== Secreted proteins in conditioned medium from mouse dermal fibroblast–keratinocyte cocultures under hypoxia [1-449 of 1796] ==

Conditioned medium was collected after mouse dermal fibroblasts had been cocultured for 24 hours with keratinocytes carrying a control GFP adenovirus at 1% oxygen. The proteins in it were precipitated and analysed. Hypoxia is a feature of healing wounds, and the study relates it to scar-forming versus regenerative repair.

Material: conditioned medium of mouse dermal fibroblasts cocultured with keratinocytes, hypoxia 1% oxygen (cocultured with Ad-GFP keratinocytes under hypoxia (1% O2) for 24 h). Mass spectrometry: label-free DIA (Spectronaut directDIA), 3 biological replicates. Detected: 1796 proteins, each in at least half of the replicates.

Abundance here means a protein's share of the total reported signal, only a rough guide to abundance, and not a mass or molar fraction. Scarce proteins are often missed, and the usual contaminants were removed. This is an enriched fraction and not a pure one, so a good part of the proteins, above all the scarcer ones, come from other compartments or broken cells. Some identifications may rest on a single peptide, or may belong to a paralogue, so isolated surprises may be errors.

gene name	abundance (%)	usual location
Col1a1	5.9	secreted and extracellular space
Igfbp7	3	secreted
Sparc	2.9	secreted and extracellular space
Col1a2	2.5	secreted and extracellular space
Actg1	2.4	cytoplasm and cytoskeleton
Thbs1	2.3	secreted and cell surface
Col3a1	1.4	secreted and extracellular space
Bgn	1.3	secreted and extracellular space
Serpinf1	1.2	secreted and melanosome
Ccn2	1.2	secreted and extracellular space
Lox	0.9	secreted and extracellular space
Ldha	0.88	cytoplasm
Cst3	0.84	secreted
Serpine1	0.82	secreted
Col12a1	0.76	secreted and extracellular space
Fbln2	0.7	secreted and extracellular space
Tpm3	0.64	cytoplasm and cytoskeleton
Eef1a1	0.63	cytoplasm and nucleus
Pfn1	0.59	cytoplasm and cytoskeleton
Ctsl	0.59	lysosome and apical cell membrane
Fstl1	0.58	secreted
Hspa8	0.56	cytoplasm and melanosome
Calr	0.52	endoplasmic reticulum and cytoplasm
Lgals1	0.51	secreted and extracellular space
Grn	0.5	secreted and lysosome
Pkm	0.5	cytoplasm and nucleus
Igfbp2	0.49	secreted
Fn1	0.47	secreted and extracellular space
Pdia3	0.47	endoplasmic reticulum and melanosome
Actg2	0.46	cytoplasm and cytoskeleton
Thbs2	0.46	
Vim	0.45	cytoplasm and cytoskeleton
Cfl1	0.45	nucleus and cytoplasm
Ppia	0.45	cytoplasm and secreted
Tpm4	0.44	cytoplasm and cytoskeleton
Gapdh	0.41	cytoplasm and cytosol
Nme2	0.41	cytoplasm and cell projection
Hsp90ab1	0.41	cytoplasm and melanosome
Tpm1	0.41	cytoplasm and cytoskeleton
Tagln2	0.4	
B2m	0.4	secreted
Tnc	0.39	secreted and extracellular space
Htra1	0.37	cell membrane and secreted
Col5a2	0.37	secreted and extracellular space
Rdx	0.36	cell membrane and cytoplasm
Msn	0.36	cell membrane and cytoplasm
Fbn1	0.36	secreted and extracellular space
Eno1	0.35	cytoplasm and cell membrane
Cpe	0.34	cytoplasmic vesicle and secretory vesicle
Eef2	0.34	cytoplasm and nucleus
Actb	0.34	cytoplasm and cytoskeleton
Hspa5	0.33	endoplasmic reticulum and melanosome
Pcolce	0.32	secreted
Calu	0.32	endoplasmic reticulum and Golgi
Ctsd	0.32	lysosome and melanosome
Rpap1	0.32	nucleus
App	0.32	cell membrane and membrane
Prdx1	0.32	cytoplasm
Col5a1	0.31	secreted and extracellular space
Aldoa	0.31	cytoplasm and myofibril
Timp1	0.31	secreted
Npc2	0.3	secreted and endoplasmic reticulum
Tagln	0.29	cytoplasm
Tpm2	0.28	cytoplasm and cytoskeleton
Qsox1	0.28	Golgi and secreted
Spp1	0.27	secreted
Ptx3	0.27	secreted
Crebrf	0.27	nucleus
Rac1	0.27	cell membrane and melanosome
Ccn1	0.27	secreted
Tuba1a	0.26	cytoplasm and cytoskeleton
Igfbp3	0.25	secreted
Col6a1	0.25	secreted and extracellular space
Lmna	0.24	nucleus and nucleoplasm
Col6a2	0.24	secreted and extracellular space
Txn	0.24	nucleus and cytoplasm
Serpinh1	0.24	endoplasmic reticulum
Actn1	0.24	cytoplasm and cytoskeleton
Mmp2	0.24	secreted and extracellular space
P4hb	0.23	endoplasmic reticulum and melanosome
Lamc2	0.23	secreted and extracellular space
Acp3	0.22	secreted and cell membrane
Ppib	0.21	endoplasmic reticulum and melanosome
Col4a2	0.2	secreted and extracellular space
Hsp90b1	0.2	endoplasmic reticulum and sarcoplasmic reticulum lumen
Hspg2	0.19	secreted and extracellular space
Lama3	0.19	secreted and extracellular space
Ecm1	0.19	secreted and extracellular space
Ncor1	0.19	nucleus
Vcl	0.19	cell membrane and cell junction
Timp2	0.19	secreted
Rps27a	0.19	cytoplasm and nucleus
Postn	0.19	Golgi and secreted
Angptl2	0.18	secreted
Marcks	0.18	cell membrane and cytoplasm
Wdr1	0.18	cytoplasm and cytoskeleton
Ywhaz	0.18	cytoplasm and melanosome
Slpi	0.18	secreted
Anxa2	0.17	secreted and extracellular space
Tubb4b	0.17	cytoplasm and cytoskeleton
Loxl2	0.16	secreted and extracellular space
Col18a1	0.16	secreted and extracellular space
Ywhab	0.16	cytoplasm and melanosome
Igfbp5	0.16	secreted and cytoplasm
Dcn	0.16	secreted and extracellular space
Dmkn	0.16	secreted
Prdx6	0.16	cytoplasm and lysosome
Inhba	0.16	secreted
Hnrnpa2b1	0.15	nucleus and nucleoplasm
Nol3	0.15	cytoplasm and mitochondrion
Anxa1	0.15	nucleus and cytoplasm
Gemin5	0.15	nucleus and nucleoplasm
Eef1g	0.15	
Thy1	0.15	cell membrane
Eeig2	0.15	
Fgfbp1	0.15	secreted and extracellular space
Gsn	0.15	cytoplasm and cytoskeleton
Col4a1	0.14	secreted and extracellular space
Rpl10a	0.14	cytoplasm
Hsp90aa1	0.14	nucleus and cytoplasm
Vcp	0.14	cytoplasm and cytosol
Rpl12	0.14	cytoplasm
Ctsz	0.14	lysosome
H4c1	0.14	nucleus and chromosome
Eif4a1	0.14	cytoplasm and perinuclear region
Fbln5	0.14	secreted and extracellular space
Rnaset2a/Rnaset2b	0.13	secreted and lysosome
Flna	0.13	cytoplasm and cell cortex
Fkbp1a	0.13	cytoplasm and cytosol
Cilk1	0.13	cytoplasm and cytosol
Mmp3	0.13	secreted and extracellular space
Ctsb	0.13	lysosome and melanosome
Igfbp6	0.13	secreted
Lamb3	0.12	secreted and extracellular space
Nid1	0.12	secreted and extracellular space
S100a4	0.12	secreted and nucleus
Fmod	0.12	secreted and extracellular space
Rnase4	0.12	secreted
Tpi1	0.12	cytoplasm
Hspe1	0.12	mitochondrion
Mfge8	0.12	membrane and secreted
Ftl1	0.12	cytoplasm and cytoplasmic vesicle
Myh9	0.11	cytoplasm and cytoskeleton
Rack1	0.11	cell membrane and cytoplasm
Psap	0.11	secreted and lysosome
Dstn	0.11	
Mdh2	0.11	mitochondrion
Pgam1	0.11	
Actn4	0.11	nucleus and cytoplasm
Gsto1	0.11	cytoplasm and cytosol
Myl12b	0.11	
Ptk7	0.11	membrane and cell junction
Tcn2	0.11	secreted
Anxa5	0.11	
Prelp	0.11	secreted and extracellular space
Clstn1	0.11	postsynaptic cell membrane and endoplasmic reticulum
Fkbp10	0.1	endoplasmic reticulum
Pebp1	0.1	cytoplasm
Klk8	0.1	secreted and cytoplasm
Fbln1	0.1	secreted and extracellular space
Emilin1	0.1	secreted and extracellular space
Ccl2	0.1	secreted
Gdi2	0.099	cytoplasm and membrane
Tom1	0.099	cytoplasm and endosome membrane
Rpsa	0.099	cell membrane and cytoplasm
Sod1	0.099	cytoplasm and nucleus
Ran	0.098	nucleus and cytoplasm
Plod1	0.098	rough endoplasmic reticulum membrane
Ltbp2	0.098	secreted and extracellular space
H2ac4/H2ac6/H2ac7/…	0.097	nucleus and chromosome
Tnn	0.097	secreted and extracellular space
Aplp2	0.097	cell membrane and nucleus
Eif5a	0.097	cytoplasm and nucleus
Arhgdia	0.097	cytoplasm
Prss23	0.095	secreted
Slit3	0.094	secreted
Cap1	0.094	cell membrane
Plec	0.093	cytoplasm and cytoskeleton
Rplp0	0.093	nucleus and cytoplasm
Csrp1	0.093	nucleus
Psmb4	0.092	cytoplasm and nucleus
Cdh1	0.092	cell junction and adherens junction
Fstl3	0.092	secreted and nucleus
H2bc7/H2bc14/H2bc3/…	0.091	nucleus and chromosome
Serping1	0.09	secreted
Pgk1	0.09	cytoplasm and cytosol
Serpinb6	0.089	cytoplasm
Stfa1	0.089	cytoplasm
Pdia6	0.089	endoplasmic reticulum and cell membrane
Efemp2	0.088	secreted and extracellular space
Cand1	0.088	cytoplasm and nucleus
Aco1	0.088	cytoplasm and cytosol
Prdx2	0.087	cytoplasm
Prdx5	0.086	mitochondrion and cytoplasm
C3	0.086	secreted and cell surface
Esd	0.086	cytoplasm and cytoplasmic vesicle
Rps28	0.086	cytoplasm and cytosol
Psma1	0.086	cytoplasm and nucleus
Eef1b	0.084	
Ywhag	0.083	cytoplasm and cytosol
Clu	0.082	secreted and nucleus
Psmb6	0.082	cytoplasm and nucleus
S100a6	0.082	nucleus and cytoplasm
Lasp1	0.082	cytoplasm and cell cortex
Ccdc80	0.082	secreted and extracellular space
Tkt	0.082	
Lima1	0.08	cytoplasm and cell junction
Lamc1	0.079	secreted and extracellular space
Tubb5	0.079	cytoplasm and cytoskeleton
Prss22	0.078	
Arpc4	0.077	cytoplasm and cytoskeleton
Pls3	0.077	cytoplasm
Nucb1	0.077	Golgi and cytoplasm
Eif3a	0.076	cytoplasm and cytoskeleton
Npm1	0.076	nucleus and nucleolus
Rps3	0.075	cytoplasm and nucleus
Gpi	0.075	cytoplasm and secreted
Taldo1	0.075	nucleus and cytoplasm
Rps21	0.074	cytoplasm and cytosol
Ldlr	0.074	cell membrane and membrane
Ctsa	0.074	lysosome
Lgals3	0.073	cytoplasm and nucleus
Psma4	0.073	cytoplasm and nucleus
H3-5/H3c1/H3c2/…	0.073	nucleus and chromosome
Clic1	0.072	nucleus and cytoplasm
Ncl	0.072	nucleus and nucleolus
Psma7	0.072	cytoplasm and nucleus
Tpt1	0.071	cytoplasm
Cd44	0.07	cell membrane and cell projection
H2-D1	0.07	membrane
Aebp1	0.069	secreted and cytoplasm
Bmp1	0.069	Golgi and secreted
Sptan1	0.069	cytoplasm and cytoskeleton
Lgals3bp	0.069	secreted and extracellular space
Fst	0.069	secreted and nucleus
Mmp9	0.069	secreted and extracellular space
Mdh1	0.069	cytoplasm and cytosol
Dpysl2	0.068	cytoplasm and cytosol
Loxl3	0.068	secreted and extracellular space
Megf6	0.067	secreted
Ddah1	0.067	
Gpx3	0.066	secreted
Col7a1	0.066	secreted and extracellular space
Rtn4	0.065	endoplasmic reticulum and cell membrane
Rps15a	0.065	cytoplasm and nucleus
Map2k1	0.065	cytoplasm and cytoskeleton
Akr1a1	0.065	cytoplasm and cytosol
Hdgf	0.065	nucleus and cytoplasm
Anxa3	0.065	
Mug1	0.064	secreted
Ywhae	0.064	nucleus and cytoplasm
Glo1	0.064	
Eef1d	0.064	nucleus
Vcan	0.064	secreted and extracellular space
Apoe	0.063	secreted and extracellular space
Capg	0.063	nucleus and cytoplasm
Ppic	0.063	cytoplasm
Tln1	0.062	cell projection and ruffle membrane
Aars1	0.062	cytoplasm and nucleus
Serpinb2	0.062	cytoplasm and secreted
Nme1	0.061	cytoplasm and nucleus
Ube2n	0.06	nucleus and cytoplasm
Svep1	0.06	secreted and nucleus
Fscn1	0.06	cytoplasm and cytosol
Mif	0.059	secreted and cytoplasm
Flnb	0.059	cytoplasm and cell cortex
Ccl7	0.058	secreted
Dkk3	0.057	secreted
P4ha2	0.057	endoplasmic reticulum
Csf1	0.057	cell membrane and secreted
Actr3	0.057	cytoplasm and cytoskeleton
Cars1	0.057	cytoplasm
Gstm2	0.056	cytoplasm
Zyx	0.056	cytoplasm and cytoskeleton
Txndc5	0.055	endoplasmic reticulum
Rpl18	0.055	cytoplasm and cytosol
Psma6	0.055	cytoplasm and nucleus
Cltc	0.055	cytoplasmic vesicle membrane and membrane
Arpc2	0.054	cytoplasm and cytoskeleton
Lama4	0.054	secreted and extracellular space
Dynll1	0.053	cytoplasm and cytoskeleton
Adamts1	0.053	secreted and extracellular space
Cnn2	0.053	
Cbr2	0.053	mitochondrion
Psma2	0.053	cytoplasm and nucleus
Set	0.052	cytoplasm and cytosol
Ywhah	0.052	cytoplasm
Rps9	0.052	cytoplasm and nucleus
Fam3c	0.052	secreted and cytoplasmic vesicle
Lamb1	0.052	secreted and extracellular space
Cnbp	0.051	nucleus and cytoplasm
Ass1	0.051	cytoplasm and cytosol
Srpx2	0.051	secreted and cytoplasm
Plod3	0.051	rough endoplasmic reticulum and endoplasmic reticulum
Agrn	0.051	synapse and cell membrane
Psmb1	0.05	cytoplasm and nucleus
H1-3	0.05	nucleus and chromosome
Arpc1b	0.05	cytoplasm and cytoskeleton
Ptma	0.05	nucleus
Rps12	0.05	nucleus and nucleolus
Got2	0.049	mitochondrion and cell membrane
Mt2	0.049	
Sema4b	0.049	membrane
Pdia4	0.049	endoplasmic reticulum and melanosome
Vat1	0.049	cytoplasm and mitochondrion
Angptl4	0.049	secreted and extracellular space
Prkcsh	0.049	endoplasmic reticulum
Pnp	0.048	cytoplasm
C1qtnf5	0.048	secreted
Cpa4	0.048	secreted
Cxcl5	0.048	secreted
Rsu1	0.048	
Psmb2	0.048	cytoplasm and nucleus
Actr2	0.048	cytoplasm and cytoskeleton
Hspb1	0.047	cytoplasm and nucleus
Lypd3	0.047	cell membrane
Cxcl16	0.047	membrane
Arf1	0.047	Golgi and synapse
Taok3	0.047	cytoplasm and cell membrane
Rhoa	0.046	cell membrane and cytoplasm
Ap2s1	0.046	cell membrane and membrane
Stc1	0.046	secreted
Fabp5	0.046	cytoplasm and nucleus
Ganab	0.046	endoplasmic reticulum and Golgi
Rpl18a	0.046	cytoplasm
Loxl1	0.046	secreted and extracellular space
P4ha1	0.046	endoplasmic reticulum
Gns	0.046	lysosome
Atp5f1a	0.045	mitochondrion and cell membrane
Hmgb1	0.045	nucleus and cytoplasm
H1-2	0.045	nucleus and chromosome
Rpl13	0.045	cytoplasm
Psma3	0.045	cytoplasm and nucleus
Itgb1	0.045	cell membrane and cell projection
Sfn	0.045	cytoplasm and nucleus
Arpc5	0.044	cytoplasm and cytoskeleton
Nid2	0.044	secreted and extracellular space
Rbm3	0.044	nucleus and cytoplasm
Mydgf	0.044	secreted and endoplasmic reticulum
Eif2s1	0.044	cytoplasm and stress granule
Psmb7	0.044	cytoplasm and nucleus
Pxdn	0.044	secreted and extracellular space
Manf	0.044	secreted and endoplasmic reticulum
Rps2	0.044	cytoplasm and nucleus
Gpc4	0.043	cell membrane and secreted
Arpc3	0.043	cytoplasm and cytoskeleton
Hspa4	0.043	cytoplasm
Pdlim1	0.042	cytoplasm and cytoskeleton
Ube2v1	0.042	nucleus
Crabp1	0.042	cytoplasm
Tfpi	0.042	secreted
Rab5a	0.042	cell membrane and early endosome membrane
Pgd	0.042	cytoplasm
Atp5f1d	0.042	mitochondrion
Ak2	0.042	mitochondrion
Pglyrp3	0.042	secreted
Cct4	0.042	cytoplasm and melanosome
Lamp2	0.042	lysosome and endosome membrane
Hnrnpab	0.041	nucleus and cytoplasm
Tubb2a	0.041	cytoplasm and cytoskeleton
Cct3	0.041	cytoplasm
C1qtnf3	0.041	secreted
Pabpc1	0.041	cytoplasm and stress granule
Rcn1	0.041	endoplasmic reticulum
Saa3	0.041	secreted
Clic4	0.041	cytoplasm and cytoskeleton
Cct8	0.04	cytoplasm and cytoskeleton
Lpl	0.04	cell membrane and secreted
Lgals7	0.04	cytoplasm and nucleus
Lamb2	0.04	secreted and extracellular space
Ctsh	0.04	lysosome
Rpl11	0.039	nucleus and nucleolus
Ywhaq	0.039	cytoplasm
Map4	0.039	cytoplasm and cytoskeleton
Hexb	0.039	lysosome and cytoplasmic vesicle
Serpine2	0.039	secreted and extracellular space
Dbi	0.039	endoplasmic reticulum and Golgi
Cct6a	0.039	cytoplasm
Rab1a	0.039	Golgi and endoplasmic reticulum
Grem1	0.039	secreted
Hspd1	0.039	mitochondrion
Txnrd1	0.039	cytoplasm
Fkbp9	0.039	endoplasmic reticulum
Fus	0.039	nucleus
Cxcl1	0.039	secreted
Atp5f1b	0.039	mitochondrion
Jup	0.039	cell junction and adherens junction
Lcn2	0.039	secreted and cytoplasmic granule lumen
Dnpep	0.039	cytoplasm
Psmb5	0.038	cytoplasm and nucleus
Atp6ap2	0.038	endoplasmic reticulum and lysosome
Slc25a3	0.038	mitochondrion
Cs	0.038	mitochondrion
Pa2g4	0.038	cytoplasm and nucleus
Ybx1	0.038	cytoplasm and nucleus
Nars1	0.038	cytoplasm
Rps16	0.038	cytoplasm and nucleus
Rpl14	0.038	cytoplasm
Psmb3	0.038	cytoplasm and nucleus
Kpnb1	0.038	cytoplasm and nucleus
Rps6	0.038	cytoplasm and nucleus
Lyz2	0.038	secreted
Gsta4	0.038	cytoplasm
Ube2l3	0.037	nucleus and cytoplasm
Flnc	0.037	cytoplasm and membrane
Rpl27	0.037	cytoplasm and cytosol
Cdv3	0.037	cytoplasm
Slc25a5	0.037	mitochondrion and membrane
Eif2s3x	0.037	cytoplasm and cytosol
Dsp	0.037	cell junction and desmosome
Tgfbi	0.037	secreted and extracellular space
Rpl30	0.037	cytoplasm
Tbca	0.036	cytoplasm and cytoskeleton
Septin7	0.036	cytoplasm and chromosome
Rcn3	0.036	endoplasmic reticulum
Gnb2	0.036	cytoplasm and perinuclear region
Hmcn1	0.036	secreted and extracellular space
Rps11	0.036	cytoplasm and nucleus
Psma5	0.036	cytoplasm and nucleus
Pcna	0.035	nucleus
Pcbp1	0.035	nucleus and cytoplasm
Cx3cl1	0.035	cell membrane and secreted
Mt1	0.035	
Dpp3	0.035	cytoplasm and cytosol
Capza1	0.035	cytoplasm and cytoskeleton
Basp1	0.035	cell membrane and cell projection
Tuba4a	0.035	cytoplasm and cytoskeleton
Nqo2	0.035	cytoplasm
Rab11b	0.035	recycling endosome membrane and cytoplasmic vesicle
Ube2d2	0.035	
Cstb	0.035	cytoplasm
Sh3bgrl3	0.035	cytoplasm and cytosol
Pdlim5	0.034	postsynaptic density and presynapse
Rpl15	0.034	cytoplasm
C1ra	0.034	secreted and cell surface
Park7	0.034	cell membrane and cytoplasm
Tubb6	0.034	cytoplasm and cytoskeleton
C1s1	0.034	secreted and cell surface
Tcp1	0.034	cytoplasm and cytosol
Lpp	0.034	nucleus and cytoplasm
Ptgr1	0.034	cytoplasm
Dag1	0.034	secreted and extracellular space
Pcbp2	0.034	nucleus and cytoplasm
Dsc2	0.034	cell membrane and cell junction
Capzb	0.033	cytoplasm and cytoskeleton
Ly6d	0.033	cell membrane
Ddx39a	0.033	nucleus and cytoplasm
Rpl35a	0.033	cytoplasm
Sumo2	0.033	nucleus and pml body

Collagens I, III, V and XII, SPARC, IGFBP7 and thrombospondins dominate, which is typical of fibroblast-conditioned medium. Plasminogen activator inhibitor 1 (Serpine1) and lysyl oxidase, both classic hypoxia-responsive secreted proteins, rank among the top entries. Cytoplasmic proteins such as tropomyosins, cofilin and GAPDH are also present and probably come from cell leakage.